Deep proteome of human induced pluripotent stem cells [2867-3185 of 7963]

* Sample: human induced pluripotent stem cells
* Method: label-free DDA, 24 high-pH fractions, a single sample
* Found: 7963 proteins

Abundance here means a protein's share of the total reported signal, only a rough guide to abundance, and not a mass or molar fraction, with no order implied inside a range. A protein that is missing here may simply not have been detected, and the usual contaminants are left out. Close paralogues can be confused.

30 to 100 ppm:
Acetoacetyl-CoA synthetase (AACS); Iron-sulfur clusters transporter ABCB7, mitochondrial (ABCB7); Arf-GAP with coiled-coil, ANK repeat and PH domain-containing protein 1 (ACAP1); Golgi resident protein GCP60 (ACBD3); Acyl-CoA synthetase short-chain family member 3, mitochondrial (ACSS3); ADP-ribosylhydrolase ARH3 (ADPRS); Arf-GAP domain and FG repeat-containing protein 1 (AGFG1); Cytosolic carboxypeptidase 1 (AGTPBP1); Delta-1-pyrroline-5-carboxylate dehydrogenase, mitochondrial (ALDH4A1); AMP deaminase 2 (AMPD2); Anaphase-promoting complex subunit 2 (ANAPC2); Protein angel homolog 2 (ANGEL2); AP-1 complex subunit gamma-like 2 (AP1G2); AP-2 complex subunit sigma (AP2S1); Apolipoprotein E (APOE).
Arf-GAP with Rho-GAP domain, ANK repeat and PH domain-containing protein 3 (ARAP3); ADP-ribosylation factor GTPase-activating protein 1 (ARFGAP1); ADP-ribosylation factor GTPase-activating protein 2 (ARFGAP2); Brefeldin A-inhibited guanine nucleotide-exchange protein 2 (ARFGEF2); Brefeldin A-inhibited guanine nucleotide-exchange protein 3 (ARFGEF3); Rho GTPase-activating protein 5 (ARHGAP5); Rho guanine nucleotide exchange factor 16 (ARHGEF16); Rho guanine nucleotide exchange factor 18 (ARHGEF18); Rho guanine nucleotide exchange factor 5 (ARHGEF5); Armadillo repeat-containing protein 1 (ARMC1); Beta-arrestin-2 (ARRB2); Abnormal spindle-like microcephaly-associated protein (ASPM); ATP synthase F(1) complex subunit delta, mitochondrial (ATP5F1D); ATP synthase F(0) complex subunit e, mitochondrial (ATP5ME); V-type proton ATPase 116 kDa subunit a 2 (ATP6V0A2).
ATR-interacting protein (ATRIP); Lipid droplet-regulating VLDL assembly factor AUP1 (AUP1); Beta-1,4-galactosyltransferase 4 (B4GALT4); BAG family molecular chaperone regulator 3 (BAG3); Bromodomain adjacent to zinc finger domain protein 1A (BAZ1A); Bromodomain adjacent to zinc finger domain protein 2A (BAZ2A); Breast cancer anti-estrogen resistance protein 1 (BCAR1); Branched-chain-amino-acid aminotransferase, mitochondrial (BCAT2); Branched-chain alpha-ketoacid dehydrogenase kinase (BCKDK); Biogenesis of lysosome-related organelles complex 1 subunit 5 (BLOC1S5); Bridge-like lipid transfer protein family member 3B (BLTP3B); Bromodomain-containing protein 7 (BRD7); Mitotic checkpoint serine/threonine-protein kinase BUB1 beta (BUB1B); Ester hydrolase C11orf54 (C11orf54); Leydig cell tumor 10 kDa protein homolog (C19orf53).
Splicing factor C9orf78 (C9orf78); Calcium/calmodulin-dependent protein kinase type II subunit gamma (CAMK2G); Protein CASC3 (CASC3); E3 ubiquitin-protein ligase CBL (CBL); Chromobox protein homolog 1 (CBX1); Coiled-coil domain-containing protein 50 (CCDC50); G2/mitotic-specific cyclin-B2 (CCNB2); Cyclin-L2 (CCNL2); Cyclin-T2 (CCNT2); CD59 glycoprotein (CD59); Cell division cycle-associated 7-like protein (CDCA7L); Cyclin-dependent kinase 12 (CDK12); Threonylcarbamoyladenosine tRNA methylthiotransferase (CDKAL1); Chromatin remodeling regulator CECR2 (CECR2); Centromere-associated protein E (CENPE).
Craniofacial development protein 1 (CFDP1); Probable cytosolic iron-sulfur protein assembly protein CIAO1 (CIAO1); CLK4-associating serine/arginine rich protein (CLASRP); Dual specificity protein kinase CLK3 (CLK3); Carboxymethylenebutenolidase homolog (CMBL); COX assembly mitochondrial protein 2 homolog (CMC2); CCR4-NOT transcription complex subunit 7 (CNOT7); Conserved oligomeric Golgi complex subunit 1 (COG1); COP9 signalosome complex subunit 7b (COPS7B); Atypical kinase COQ8A, mitochondrial (COQ8A); Carbamoyl-phosphate synthase [ammonia], mitochondrial (CPS1); Cleavage and polyadenylation specificity factor subunit 4 (CPSF4); Cytokine receptor-like factor 3 (CRLF3); Protein CASP (CUX1); CWF19-like protein 1 (CWF19L1).
Death domain-associated protein 6 (DAXX); mRNA-decapping enzyme 1A (DCP1A); N(G),N(G)-dimethylarginine dimethylaminohydrolase 1 (DDAH1); ATP-dependent DNA helicase DDX11 (DDX11); Probable ATP-dependent RNA helicase DDX28 (DDX28); DENN domain-containing protein 10 (DENND10/DENND10P1); Dihydroorotate dehydrogenase (quinone), mitochondrial (DHODH); Probable ATP-dependent RNA helicase DHX40 (DHX40); DnaJ homolog subfamily C member 10 (DNAJC10); Dipeptidyl peptidase 9 (DPP9); Kinetochore-associated protein DSN1 homolog (DSN1); D-aminoacyl-tRNA deacylase 1 (DTD1); Dystrobrevin beta (DTNB); Dual specificity protein phosphatase 12 (DUSP12); Eukaryotic translation initiation factor 1A, X-chromosomal (EIF1AX/EIF1AY).
Eukaryotic translation initiation factor 4E type 2 (EIF4E2); Eukaryotic translation initiation factor 4 gamma 3 (EIF4G3); ELMO domain-containing protein 2 (ELMOD2); Endoplasmic reticulum membrane protein complex subunit 7 (EMC7); Epsin-1 (EPN1); ETS domain-containing transcription factor ERF (ERF); Ethanolamine kinase 1 (ETNK1); FAS-associated death domain protein (FADD); Constitutive coactivator of PPAR-gamma-like protein 1 (FAM120A); Protein FAM98A (FAM98A); FAST kinase domain-containing protein 5, mitochondrial (FASTKD5); F-box/LRR-repeat protein 19 (FBXL19); Acidic fibroblast growth factor intracellular-binding protein (FIBP); Fibronectin type III and SPRY domain-containing protein 1 (FSD1); Gamma-aminobutyric acid receptor-associated protein-like 2 (GABARAPL2).
1,4-alpha-glucan-branching enzyme (GBE1); Gem-associated protein 7 (GEMIN7); GDP-L-fucose synthase (GFUS); Glucose-induced degradation protein 8 homolog (GID8); DNA replication complex GINS protein PSF2 (GINS2); DNA replication complex GINS protein PSF3 (GINS3); Beta-galactosidase (GLB1); Guanine nucleotide-binding protein G(I)/G(S)/G(T) subunit beta-2 (GNB2); Golgin subfamily A member 3 (GOLGA3); Golgi reassembly-stacking protein 2 (GORASP2); Phospholipid hydroperoxide glutathione peroxidase GPX4 (GPX4); Growth factor receptor-bound protein 10 (GRB10); Growth factor receptor-bound protein 7 (GRB7); GRIP1-associated protein 1 (GRIPAP1); Beta-adrenergic receptor kinase 1 (GRK2).
General transcription factor IIF subunit 1 (GTF2F1); Putative GTP-binding protein 6 (GTPBP6); 2-hydroxyacyl-CoA lyase 1 (HACL1); HAUS augmin-like complex subunit 5 (HAUS5); HAUS augmin-like complex subunit 8 (HAUS8); Probable helicase with zinc finger domain (HELZ); High mobility group protein B3 (HMGB3); Hyaluronan mediated motility receptor (HMMR); Homer protein homolog 1 (HOMER1); Intraflagellar transport protein 25 homolog (IFT25); Inositol monophosphatase 1 (IMPA1); Integrator complex subunit 11 (INTS11); Integrator complex subunit 14 (INTS14); Integrator complex subunit 9 (INTS9); Ubiquitin-like protein ISG15 (ISG15).
Isochorismatase domain-containing protein 2 (ISOC2); IST1 homolog (IST1); E3 ubiquitin-protein ligase Itchy homolog (ITCH); Lysine-specific demethylase 3A (KDM3A); Alpha-ketoglutarate dehydrogenase component 4 (KGD4); Sickle tail protein homolog (KIAA1217); Kinesin-like protein KIF20B (KIF20B); DNA/RNA-binding protein KIN17 (KIN); Histone-lysine N-methyltransferase 2D (KMT2D); KRR1 small subunit processome component homolog (KRR1); Laminin subunit beta-2 (LAMB2); Lysosome-associated membrane glycoprotein 1 (LAMP1); Leucine carboxyl methyltransferase 1 (LCMT1); Galectin-3-binding protein (LGALS3BP); LIM domain kinase 1 (LIMK1).
Leucine-rich repeats and immunoglobulin-like domains protein 1 (LRIG1); U6 snRNA-associated Sm-like protein LSm1 (LSM1); Membrane-associated guanylate kinase, WW and PDZ domain-containing protein 1 (MAGI1); Mitogen-activated protein kinase kinase kinase kinase 4 (MAP4K4); Mitogen-activated protein kinase kinase kinase kinase 5 (MAP4K5); Acyl-coenzyme A thioesterase MBLAC2 (MBLAC2); NADP-dependent malic enzyme (ME1); Mediator of RNA polymerase II transcription subunit 12 (MED12); Mediator of RNA polymerase II transcription subunit 8 (MED8); LRP chaperone MESD (MESD); 12S rRNA N(4)-cytidine methyltransferase METTL15 (METTL15); N(6)-adenosine-methyltransferase catalytic subunit METTL3 (METTL3); MICAL-like protein 1 (MICALL1); Protein MIX23 (MIX23); Myeloid leukemia factor 2 (MLF2).
Protein MON2 homolog (MON2); M-phase phosphoprotein 8 (MPHOSPH8); MAGUK p55 subfamily member 7 (MPP7); Large ribosomal subunit protein mL48 (MRPL48); Small ribosomal subunit protein bS1m (MRPS28); Microtubule cross-linking factor 1 (MTCL1); Protein LYRIC (MTDH); Mitochondrial ribosome-associated GTPase 1 (MTG1); Myosin light chain kinase, smooth muscle (MYLK); Unconventional myosin-Va (MYO5A); N-alpha-acetyltransferase 20 (NAA20); Alpha-N-acetylglucosaminidase (NAGLU); SH2/SH3 adapter protein NCK1 (NCK1); Kinetochore protein NDC80 homolog (NDC80); NADPH-dependent diflavin oxidoreductase 1 (NDOR1).
NADH dehydrogenase [ubiquinone] 1 subunit C2 (NDUFC2/NDUFC2-KCTD14); E3 ubiquitin-protein ligase NEDD4-like (NEDD4L); MKI67 FHA domain-interacting nucleolar phosphoprotein (NIFK); NF-kappa-B-repressing factor (NKRF); Notchless protein homolog 1 (NLE1); Nucleolar MIF4G domain-containing protein 1 (NOM1); Carboxyl-terminal PDZ ligand of neuronal nitric oxide synthase protein (NOS1AP); Neurogenic locus notch homolog protein 3 (NOTCH3); tRNA (cytosine(72)-C(5))-methyltransferase NSUN6 (NSUN6); Nucleobindin-2 (NUCB2); Nucleotide triphosphate diphosphatase NUDT15 (NUDT15); Nucleoporin NUP35 (NUP35); ADP-ribose glycohydrolase OARD1 (OARD1); Protein odr-4 homolog (ODR4); Oxysterol-binding protein-related protein 11 (OSBPL11).
Serine/threonine-protein kinase OSR1 (OXSR1); Bifunctional 3'-phosphoadenosine 5'-phosphosulfate synthase 2 (PAPSS2); Propionyl-CoA carboxylase beta chain, mitochondrial (PCCB); Pericentrin (PCNT); 2',5'-phosphodiesterase 12 (PDE12); Pyruvate dehydrogenase phosphatase regulatory subunit, mitochondrial (PDPR); All trans-polyprenyl-diphosphate synthase PDSS2 (PDSS2); Peroxisomal membrane protein PEX14 (PEX14); Pleckstrin homology-like domain family B member 2 (PHLDB2); Phosphatidylinositol-binding clathrin assembly protein (PICALM); PIH1 domain-containing protein 1 (PIH1D1); Phosphatidylinositol transfer protein alpha isoform (PITPNA); Peptidyl-prolyl cis-trans isomerase-like 1 (PPIL1); Serine/threonine-protein phosphatase PP1-gamma catalytic subunit (PPP1CC); Serine/threonine-protein phosphatase 1 regulatory subunit 10 (PPP1R10).
Protein phosphatase 1 regulatory subunit 7 (PPP1R7); Serine/threonine-protein phosphatase 4 regulatory subunit 3B (PPP4R3B); Serine/threonine-protein kinase PRP4 homolog (PRP4K); Protein PRRC2B (PRRC2B); Prostamide/prostaglandin F synthase (PRXL2B); PSME3-interacting protein (PSME3IP1); Focal adhesion kinase 1 (PTK2); tRNA pseudouridine(38/39) synthase (PUS3); PWWP domain-containing protein 2A (PWWP2A); KH domain-containing RNA-binding protein QKI (QKI); Glutamyl-tRNA(Gln) amidotransferase subunit A, mitochondrial (QRSL1); Ras-related protein Rab-18 (RAB18); Ras-related protein Rab-6A (RAB6A); Rab-like protein 6 (RABL6); DNA repair and recombination protein RAD54B (RAD54B).
Ras-related protein Ral-A (RALA); Ras GTPase-activating protein 1 (RASA1); RNA-binding protein 38 (RBM38/RBM24); RNA-binding protein 7 (RBM7); RCC1-like G exchanging factor-like protein (RCC1L); REST corepressor 1 (RCOR1); Radixin (RDX); RalBP1-associated Eps domain-containing protein 1 (REPS1); Regulator of microtubule dynamics protein 3 (RMDN3); Ribonuclease H2 subunit A (RNASEH2A); Ribonuclease inhibitor (RNH1); Putative RNA polymerase II subunit B1 CTD phosphatase RPAP2 (RPAP2); Large ribosomal subunit protein eL29 (RPL29); Ribosomal protein S6 kinase beta-1 (RPS6KB1); RRP15-like protein (RRP15).
RNA polymerase-associated protein RTF1 homolog (RTF1); Sal-like protein 1 (SALL1); Secretory carrier-associated membrane protein 2 (SCAMP2); Sex comb on midleg-like protein 2 (SCML2); Secernin-1 (SCRN1); N-terminal kinase-like protein (SCYL1); Septin-6 (SEPTIN6); SH3 and PX domain-containing protein 2B (SH3PXD2B); Paired amphipathic helix protein Sin3b (SIN3B); NAD-dependent protein deacetylase sirtuin-1 (SIRT1); NAD-dependent protein deacylase sirtuin-5, mitochondrial (SIRT5); Peroxisomal membrane protein PMP34 (SLC25A17); Choline transporter-like protein 1 (SLC44A1); Ribosome biogenesis protein SLX9 homolog (SLX9); Mothers against decapentaplegic homolog 1 (SMAD1).
Mothers against decapentaplegic homolog 5 (SMAD5); Protein-lysine N-trimethyltransferase SMYD5 (SMYD5); Sorting nexin-15 (SNX15); Mitochondrial inner membrane m-AAA protease component paraplegin (SPG7); SPRY domain-containing protein 4 (SPRYD4); Signal transducer and activator of transcription 5B (STAT5B/STAT5A); Dolichyl-diphosphooligosaccharide--protein glycosyltransferase subunit STT3A (STT3A); Syntaxin-18 (STX18); Small ubiquitin-related modifier 1 (SUMO1); Synaptotagmin-1 (SYT1); Transcription initiation factor TFIID subunit 2 (TAF2); Transcription initiation factor TFIID subunit 5 (TAF5); Transcription initiation factor TFIID subunit 7 (TAF7); RISC-loading complex subunit TARBP2 (TARBP2); Protein TASOR 2 (TASOR2).
Tax1-binding protein 1 (TAX1BP1); TBC1 domain family member 23 (TBC1D23); Transcription elongation factor A protein 1 (TCEA1); Transcription factor 12 (TCF12); Transcriptional enhancer factor TEF-3 (TEAD4); Tight junction-associated protein 1 (TJAP1); Talin-2 (TLN2); Transmembrane 9 superfamily member 1 (TM9SF1); Transmembrane 9 superfamily member 4 (TM9SF4); Transmembrane protein 70, mitochondrial (TMEM70); Tumor protein p53-inducible protein 11 (TP53I11); Trophoblast glycoprotein (TPBG); TraB domain-containing protein (TRABD); Tripartite motif-containing protein 2 (TRIM2); Triple functional domain protein (TRIO).
Activating signal cointegrator 1 (TRIP4); Tetratricopeptide repeat protein 19, mitochondrial (TTC19); Gamma-tubulin complex component 4 (TUBGCP4); Thioredoxin domain-containing protein 15 (TXNDC15); Uveal autoantigen with coiled-coil domains and ankyrin repeats (UACA); Ubiquitin-associated protein 2 (UBAP2); Ubiquitin-conjugating enzyme E2 C (UBE2C); E3 ubiquitin-protein ligase UBR1 (UBR1); Uridine-cytidine kinase-like 1 (UCKL1); Protein unc-119 homolog B (UNC119B); Unhealthy ribosome biogenesis protein 2 homolog (URB2); Ubiquitin carboxyl-terminal hydrolase 15 (USP15); Ubiquitin carboxyl-terminal hydrolase 28 (USP28); Ubiquitin carboxyl-terminal hydrolase 47 (USP47); Intermembrane lipid transfer protein VPS13C (VPS13C).
Vacuolar protein-sorting-associated protein 25 (VPS25); Vacuolar protein sorting-associated protein 26B (VPS26B); Vacuolar protein-sorting-associated protein 36 (VPS36); Vam6/Vps39-like protein (VPS39); von Willebrand factor A domain-containing protein 5A (VWA5A); GATOR2 complex protein WDR59 (WDR59); WD repeat-containing protein 62 (WDR62); ATPase WRNIP1 (WRNIP1); Zinc finger RNA-binding protein (ZFR); Zinc finger protein 131 (ZNF131); Zinc finger protein 217 (ZNF217); Zinc finger protein 219 (ZNF219); Zinc finger protein 341 (ZNF341); Zinc finger protein 579 (ZNF579); Zinc finger protein 592 (ZNF592).
Cytoplasmic 60S subunit biogenesis factor ZNF622 (ZNF622); Zinc finger protein 668 (ZNF668); Zinc finger protein 724 (ZNF724); Outer kinetochore KNL1 complex subunit ZWINT (ZWINT).